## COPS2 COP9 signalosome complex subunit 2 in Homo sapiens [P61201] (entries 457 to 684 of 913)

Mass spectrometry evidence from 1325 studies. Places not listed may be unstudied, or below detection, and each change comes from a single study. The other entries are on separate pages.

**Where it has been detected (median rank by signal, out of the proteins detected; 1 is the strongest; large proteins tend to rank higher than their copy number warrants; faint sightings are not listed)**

- KCNR cells; #1800 of 8700 (1 study)
- H226 cells; #1100 of 3100 (1 study)
- internal thoracic artery endothelial cells; #1100 of 3000 (1 study)
- CD4+ T cells; #1700 of 7700 (3 studies, 1600 to 4500)
- ECRF24 cells; #1100 of 3300 (1 study)
- OPM-2 cells; #1800 of 8100 (1 study)
- C3A cells; #1200 of 3400 (1 study)
- coronary artery endothelial cells; #1200 of 3900 (4 studies, 730 to 2000)
- KARPAS-45 cells; #1200 of 3400 (1 study)
- SCC13 cells; #1300 of 4400 (1 study)
- SGBS preadipocytes; #1000 of 2600 (1 study)
- entorhinal cortex; #1400 of 4800 (1 study)
- meningioma; #650 of 1100 (1 study)
- left atrial appendage; #930 of 2200 (1 study)
- CD4+ CAR-T cells; #1400 of 5100 (1 study)
- RD cells; #1800 of 7700 (2 studies, 1700 to 1800)
- iPSC-derived cardiomyocyte differentiation culture; #1300 of 4400 (1 study)
- induced regulatory T cells; #1200 of 3500 (1 study)
- pheochromocytoma cells; #1200 of 3600 (1 study)
- CCRF-CEM cells; #1200 of 3600 (1 study)
- Mast97 cells; #1900 of 8700 (1 study)
- BxPC-3 cells; #1200 of 3300 (3 studies, 1100 to 1200)
- activated CD4+ T cells; #1200 of 3400 (1 study)
- DLD-1 cells; #1300 of 4200 (8 studies, middle half 1100 to 1600)
- ALL-SIL cells; #1200 of 3300 (1 study)
- CD34+ bone marrow cells; #1300 of 4100 (1 study)
- UPMM2 cells; #1100 of 3000 (1 study)
- trophectoderm stem cells; #1100 of 3000 (1 study)
- CD3+ T cells; #1100 of 3100 (1 study)
- ovarian tumor; #1700 of 7300 (3 studies, 1300 to 2000)
- SCC61 cells; #1200 of 3300 (1 study)
- WPMY-1 cells; #1100 of 3100 (1 study)
- HaCaT cells; #1400 of 4900 (6 studies, 1000 to 2200)
- prostate cancer cells; #1900 of 8400 (2 studies, 1400 to 2300)
- NCI-H929 cells; #1900 of 8500 (1 study)
- nasal mucosa; #1300 of 4000 (1 study)
- hESC-derived organoids; #1700 of 7200 (1 study)
- lung adenocarcinoma cells; #1700 of 7100 (2 studies, 810 to 2700)
- chronic lymphocytic leukemia cells; #1300 of 3800 (3 studies, 800 to 1600)
- cytotrophoblast progenitor cells; #1100 of 2900 (1 study)
- cartilage chondrocytes; #1100 of 3100 (1 study)
- blood neutrophils; #1300 of 3900 (8 studies, middle half 1200 to 1500)
- SK-BR-3 cells; #1500 of 5600 (3 studies, 890 to 2500)
- bronchoalveolar lavage fluid; #1400 of 4600 (1 study)
- left ventricle; #1500 of 5000 (5 studies, 970 to 1900)
- T24 cells; #1600 of 5700 (3 studies, 1300 to 1800)
- mural thrombus; #860 of 1700 (1 study)
- OVSAHO cells; #1500 of 5000 (1 study)
- BeWo b30 cells; #1300 of 4000 (1 study)
- SW480 and SW620 cells; #1300 of 3700 (1 study)
- Caki-2 cells; #1200 of 3300 (1 study)
- JJN-3 cells; #1900 of 8400 (1 study)
- AML cells; #1600 of 5800 (4 studies, 1300 to 2200)
- muscle-tendon tissue; #1100 of 3000 (1 study)
- limbal epithelial stem cells; #1300 of 4100 (1 study)
- ACHN cells; #1200 of 3400 (1 study)
- epidermis of skin equivalent; #1300 of 3700 (1 study)
- pelvis; #1600 of 5400 (1 study)
- type 1 skeletal muscle fibers; #910 of 1900 (1 study)
- HPAC cells; #1400 of 4300 (2 studies)
- LOUCY cells; #1300 of 3600 (1 study)
- peripheral blood leukemia cells; #1600 of 5600 (3 studies, 1300 to 1600)
- LN-18 cells; #1000 of 2300 (1 study)
- SUP-T1 cells; #1100 of 2700 (2 studies)
- gingival fibroblasts (Homo sapiens with Human alphaherpesvirus 1); #1500 of 5200 (1 study)
- HepAD38 cells; #1400 of 4400 (1 study)
- cerebellar cortex; #820 of 1500 (1 study)
- mesenchymal stem cells; #1500 of 4800 (4 studies, 1000 to 1900)
- MOLT-16 cells; #1200 of 3400 (1 study)
- lung; #1400 of 4000 (8 studies, middle half 1300 to 1700)
- SK-MEL-28 cells; #1800 of 7000 (2 studies, 1600 to 2000)
- SU-DIPGXIII cells; #1100 of 2600 (1 study)
- HMC3 cells; #1900 of 8100 (2 studies, 990 to 2900)
- breast cell lines; #1000 of 2300 (1 study)
- pluripotent stem cells; #1600 of 5600 (1 study)
- NLF cells; #1300 of 3600 (1 study)
- dermal microvascular endothelial cells; #1800 of 6700 (2 studies, 1300 to 2200)
- THP-1 cells; #1500 of 4800 (17 studies, middle half 1100 to 1800)
- anterior lens capsule; #1600 of 5500 (1 study)
- NT2-D1 cells; #1500 of 4800 (1 study)
- craniopharyngioma; #1300 of 3600 (1 study)
- DKFZ-BT66 cells; #1600 of 5700 (1 study)
- LP-1 cells; #2000 of 8100 (1 study)
- SiHa cells (Homo sapiens with Human papillomavirus type 16); #1400 of 3900 (1 study)
- podocytes; #1100 of 2700 (2 studies, 1100 to 1200)
- HUVEC-CS cells; #1700 of 5900 (1 study)
- HSB-2 cells; #1300 of 3300 (1 study)
- KBM-7 cells; #1900 of 7500 (1 study)
- A549-ACE2 cells (Homo sapiens with Severe acute respiratory syndrome-related coronavirus); #1700 of 5700 (1 study)
- HFE cells; #900 of 1700 (1 study)
- A375R cells; #1600 of 5600 (1 study)
- AMO-1 cells; #1600 of 5300 (1 study)
- Caki-1 cells; #1300 of 3400 (1 study)
- fibroblasts; #1700 of 5700 (6 studies, 630 to 2200)
- CD8+ T cell clones; #1200 of 2800 (1 study)
- 786-O cells; #960 of 1900 (2 studies, 810 to 1100)
- ChiPS4 cells; #1400 of 3900 (1 study)
- VM-Cub-1 cells; #1100 of 2400 (1 study)
- bone marrow leukemic blasts; #1000 of 2200 (1 study)
- T cells; #1400 of 3700 (7 studies, 920 to 1500)
- HPB-ALL cells; #1300 of 3200 (1 study)
- NBL-S cells; #1400 of 3900 (1 study)
- cultured adipocytes; #1700 of 6000 (1 study)
- brown adipocytes; #1200 of 3100 (1 study)
- pleura; #1700 of 5500 (1 study)
- brain organoids (Homo sapiens with Oropouche virus); #1600 of 5200 (1 study)
- RPTEC/TERT1 cells; #1300 of 3300 (2 studies)
- P12-ICHIKAWA cells; #1300 of 3300 (1 study)
- PC-3 and PC-3M cells; #1200 of 2600 (1 study)
- pancreatic β-like cell spheroids; #1100 of 2400 (1 study)
- skull; #1500 of 4200 (2 studies, 1000 to 1900)
- 2102Ep cells; #1300 of 3200 (1 study)
- HepG2 cells; #1700 of 5800 (21 studies, middle half 1500 to 2100)
- Tig120 fibroblasts; #1300 of 3500 (1 study)
- H1688 cells; #1100 of 2200 (1 study)
- CaOV3 cells; #1600 of 5000 (1 study)
- pancreas; #1400 of 3600 (6 studies, 1200 to 2400)
- THP-1 cells (Homo sapiens with Mycobacterium marinum); #1300 of 3100 (1 study)
- microglia; #1900 of 7200 (1 study)
- nasal epithelium ALI culture (Homo sapiens with Severe acute respiratory syndrome coronavirus 2); #1500 of 4300 (1 study)
- EA.hy926 cells; #2000 of 7900 (2 studies, 1700 to 2400)
- NCI-H2030 cells; #1700 of 5600 (2 studies)
- OV231 cells; #1900 of 7200 (1 study)
- right atrial appendage; #1400 of 3900 (1 study)
- SUIT-2.028 cells; #950 of 1700 (1 study)
- NCI-H660 cells; #2200 of 9500 (1 study)
- pancreatic neuroendocrine neoplasm; #1900 of 7000 (1 study)
- mature monocyte-derived dendritic cells (Homo sapiens with human herpesvirus 2); #1400 of 3800 (1 study)
- AC16 cells (Homo sapiens with Severe acute respiratory syndrome coronavirus 2); #1500 of 4400 (1 study)
- white matter; #1400 of 3600 (3 studies, 950 to 1500)
- nasal epithelium ALI culture; #1500 of 4300 (1 study)
- HPDE cells; #1200 of 2500 (1 study)
- interventricular septum; #1700 of 5400 (1 study)
- DKFZ-BT40 cells; #1700 of 5600 (1 study)
- peripheral blood AML blasts; #1700 of 5500 (1 study)
- keratinocytes; #1500 of 4100 (6 studies, 1100 to 2000)
- CHME3 cells; #1400 of 3800 (1 study)
- amniotic fluid cells; #1200 of 2700 (1 study)
- iPSC-derived microglia; #1600 of 4800 (4 studies, 1500 to 2000)
- monocyte-derived mature dendritic cells (Homo sapiens with Human alphaherpesvirus 2); #1400 of 3900 (1 study)
- kidney organoids; #1400 of 3800 (2 studies, 1400 to 1500)
- HepaRG cells; #1100 of 2400 (1 study)
- Huh7 xenograft tumor (Homo sapiens with Mus musculus); #1600 of 4400 (1 study)
- colorectal tumor; #1500 of 4000 (5 studies, 1200 to 3400)
- heart; #1500 of 4200 (3 studies, 1300 to 2100)
- monocyte-derived macrophages; #1700 of 5000 (8 studies, middle half 1400 to 1900)
- myocardium; #1300 of 2800 (1 study)
- cultured breast cell line; #2000 of 6900 (1 study)
- K029A cells; #1900 of 6600 (1 study)
- monocytes (Homo sapiens with Zika virus); #1300 of 2800 (1 study)
- OCI cells; #1300 of 2900 (1 study)
- neural stem cell spheroids; #1200 of 2600 (1 study)
- WM-266-4 cells; #1200 of 2500 (1 study)
- kidney; #1500 of 3900 (5 studies, 1200 to 1900)
- kidney cortex; #1600 of 4600 (2 studies, 1400 to 1800)
- air-liquid interface bronchial epithelial cultures (Homo sapiens with Rhinovirus C); #1000 of 1900 (1 study)
- neutrophils; #1300 of 3100 (4 studies, 540 to 1900)
- NCI-H23 cells; #1800 of 5400 (2 studies, 1400 to 2100)
- infrarenal aorta; #1200 of 2300 (1 study)
- HPAF-II cells; #1500 of 3800 (2 studies, 1300 to 1700)
- KURAMOCHI cells; #1700 of 5100 (1 study)
- medulla oblongata; #1300 of 2900 (1 study)
- cortical plate; #1200 of 2600 (1 study)
- acute myeloid leukemia cells; #1600 of 4300 (1 study)
- Panc 10.05 cells; #1800 of 5500 (1 study)
- HGEK-16 gingival keratinocytes; #1400 of 3100 (1 study)
- mitral valve; #1300 of 3000 (1 study)
- iPSC-derived midbrain progenitor cells; #2000 of 6700 (1 study)
- HFE145 cells; #1200 of 2400 (1 study)
- ovary; #1500 of 3600 (2 studies)
- RT-112 cells; #1200 of 2600 (1 study)
- breast; #1900 of 5900 (3 studies, 1200 to 2400)
- IGROV1 cells; #1800 of 5200 (1 study)
- HCT-15 cells; #1900 of 5900 (2 studies, 1300 to 2500)
- olfactory mucosa; #1400 of 3300 (1 study)
- iPSC-derived astrocytes; #2000 of 6800 (4 studies, 710 to 3000)
- SW1463 cells; #2300 of 8600 (1 study)
- Capan-2 cells; #1500 of 3700 (2 studies, 1400 to 1600)
- brain microvascular endothelial cells; #1700 of 4900 (5 studies, 1500 to 2300)
- vertebra; #1900 of 5700 (1 study)
- myotubes; #1300 of 2500 (3 studies, 680 to 1400)
- H460 cells; #1700 of 4800 (2 studies, 1700 to 1800)
- adrenal gland; #2000 of 6300 (3 studies, 1700 to 2300)
- temporal artery; #1600 of 4200 (1 study)
- umbilical cord blood; #1200 of 2200 (1 study)
- visceral adipose tissue; #1200 of 2400 (2 studies, 1000 to 1400)
- SF188 cells; #1300 of 2800 (1 study)
- iris; #1300 of 2800 (1 study)
- ventricular zone; #1300 of 2600 (1 study)
- QH cells; #1500 of 3500 (1 study)
- OE33 cells; #1700 of 4600 (2 studies, 1600 to 1800)
- fibroblastic foci; #1300 of 2700 (1 study)
- subcutaneous adipose tissue; #1600 of 3900 (3 studies, 1400 to 1800)
- AGS cells; #1900 of 5300 (3 studies, 1800 to 2000)
- monocytes; #1400 of 2900 (4 studies, 1200 to 1700)
- PEO1 cells; #2100 of 6300 (1 study)
- OMM2.3 cells; #1500 of 3300 (1 study)
- exocrine pancreas parenchyma; #2000 of 5900 (1 study)
- hepatic progenitor cells; #1500 of 3400 (1 study)
- KM12 cells; #1900 of 5500 (2 studies, 1700 to 2200)
- tonsil; #1600 of 3600 (2 studies, 1500 to 1600)
- skeletal muscle myotubes; #1500 of 3400 (2 studies, 1300 to 1800)
- high-grade glioma; #1800 of 4600 (1 study)
- Huh7 cells (Homo sapiens with Zika virus); #1100 of 1800 (1 study)
- astrocytes; #1700 of 4000 (3 studies, 1300 to 2300)
- semen; #1100 of 1800 (1 study)
- liver spheroids; #2000 of 5900 (1 study)
- meninges; #1500 of 3100 (1 study)
- BT12 cells; #1300 of 2400 (1 study)
- metastatic pancreatic ductal adenocarcinoma tumor; #2200 of 7000 (1 study)
- cortical neurons; #1200 of 2200 (1 study)
- colon organoids; #1500 of 3300 (3 studies, 1200 to 2100)
- UPMM3 cells; #1500 of 3200 (1 study)
- JSQ-3 cells; #1500 of 3300 (1 study)
- prostate; #1800 of 4700 (2 studies, 1300 to 2300)
- adipose-derived stem cells; #1500 of 3100 (1 study)
- iPSC-derived macrophages; #1800 of 4500 (4 studies, 1400 to 1900)
- colon mucosa; #1600 of 3700 (4 studies, 1500 to 1700)
- exocrine pancreas; #2000 of 5800 (2 studies, 1500 to 2600)
- left ventricle myocardium; #1400 of 2700 (2 studies, 920 to 1900)
- occipital artery; #1700 of 4200 (1 study)
- HGEK-16 gingival keratinocytes (Homo sapiens with Aggregatibacter actinomycetemcomitans); #1500 of 3300 (1 study)
- jejunal enteroids; #2200 of 6700 (1 study)
- MCF7-TR cells; #1500 of 3100 (1 study)
- tear fluid; #1500 of 3100 (4 studies, 670 to 1700)
- thoracic aorta; #2200 of 6800 (1 study)
- H1944 cells; #1400 of 2700 (1 study)
- sonicate fluid; #1400 of 2700 (1 study)